Title: Gallus gallus XP_015155406.1 (polypyrimidine tract-binding protein 1 isoform X1)

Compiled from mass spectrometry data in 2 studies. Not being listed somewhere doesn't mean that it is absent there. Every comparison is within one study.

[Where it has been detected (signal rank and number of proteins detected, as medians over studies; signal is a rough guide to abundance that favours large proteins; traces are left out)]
egg tooth — no. 220 of 1400 (1 study)
upper beak epithelium — no. 280 of 1500 (1 study)
DF-1 cells — no. 460 of 2800 (1 study)
DF-1 cells (Gallus gallus with Infectious bursal disease virus) — no. 480 of 2900 (1 study)